Title: LIPE Hormone-sensitive lipase in Macaca fascicularis

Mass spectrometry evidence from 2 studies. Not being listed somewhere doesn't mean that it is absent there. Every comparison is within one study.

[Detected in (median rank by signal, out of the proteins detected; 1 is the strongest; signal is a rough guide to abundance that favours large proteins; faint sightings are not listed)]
- sperm — rank 280 of 1500 (1 study)
- spinal cord — rank 1300 of 5200 (1 study)
- cerebral cortex — rank 3100 of 5300 (1 study)